# Clostridioides difficile rsfS, Ribosomal silencing factor RsfS [Q182L0]

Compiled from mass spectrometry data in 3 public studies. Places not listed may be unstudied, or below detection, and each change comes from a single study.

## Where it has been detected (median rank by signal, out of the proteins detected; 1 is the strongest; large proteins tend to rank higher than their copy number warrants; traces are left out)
- cultured cells (Clostridioides difficile with Agathobacter rectalis)	rank 350 of 1700 (1 study)
- cultured cells	rank 540 of 1700 (2 studies, 480 to 600)

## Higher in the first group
- Clostridioides difficile ATCC 9689 cells grown in RCM medium in a transwell bottom chamber; co-culture with Bifidobacterium longum (separated by transwell membrane, 10 h) vs monoculture: 1.7× (n=4)
- Clostridioides difficile 630 grown anaerobically in mGAM medium; co-culture with Agathobacter rectalis vs mono-culture: 1.9× (n=4)